Title: RPS7 – Small ribosomal subunit protein eS7, Bos taurus

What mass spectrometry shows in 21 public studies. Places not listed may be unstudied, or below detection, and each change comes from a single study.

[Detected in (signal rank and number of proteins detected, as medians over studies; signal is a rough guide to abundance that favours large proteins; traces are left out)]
- granulosa cells; #91 of 4100 (1 study)
- myoblasts; #110 of 4800 (1 study)
- MDBK cells; #160 of 3100 (1 study)
- MDBK cells (Bos taurus with Caprine alphaherpesvirus 1); #170 of 3100 (1 study)
- soft palate epithelial cells (Bos taurus with Foot-and-mouth disease virus); #200 of 2400 (1 study)
- anterior pituitary; #310 of 3800 (1 study)
- endometrial epithelial cells; #260 of 1700 (1 study)
- submandibular gland; #400 of 3100 (1 study)
- corpus luteum; #420 of 1700 (1 study)
- cumulus cells; #470 of 2100 (1 study)
- peripheral blood lymphocytes; #450 of 1900 (1 study)
- blastocyst; #490 of 2200 (2 studies, 410 to 560)
- testis; #750 of 4400 (1 study)
- kidney; #910 of 5200 (1 study)
- rumen epithelium; #920 of 3000 (1 study)
- liver; #460 of 720 (1 study)
- 4-6 cell embryo; #730 of 1600 (1 study)
- 8-12 cell embryo; #730 of 1600 (1 study)
- cerebral cortex; #750 of 1200 (1 study)
- embryo; #940 of 1700 (1 study)

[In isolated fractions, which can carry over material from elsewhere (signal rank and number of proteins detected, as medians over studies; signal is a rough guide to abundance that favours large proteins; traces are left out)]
- uterine fluid, extracellular vesicles; #380 of 2100 (1 study)
- ovarian medulla, decellularized extracellular matrix; #440 of 2200 (1 study)
- lens cortex, insoluble fraction; #330 of 1200 (1 study)
- endometrium, decellularized extracellular matrix; #460 of 1900 (1 study)
- ovarian cortex, decellularized extracellular matrix; #560 of 1900 (1 study)

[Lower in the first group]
- corpus luteum of German Fleckvieh dairy cows; estrous cycle day 8-12 vs day 5-7: 1.8x (n=8)
- corpus luteum of German Fleckvieh dairy cows; pregnancy month >7 vs month 1-2: 1.5x (n=8)
- primary bovine myoblast lines derived from skeletal muscle and expanded in culture; conventional differentiation medium vs undifferentiated myoblasts in myoblast medium: 1.6x (n=2)

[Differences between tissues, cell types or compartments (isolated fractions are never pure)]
- insoluble fraction of lens cortex fiber cells from bovine lenses; outer cortex region 1 vs outer cortex region 2: 3.1x higher (n=4)
- soluble fraction of lens cortex fiber cells from bovine lenses; outer cortex region 1 vs outer cortex region 2: 5.3x higher (n=4)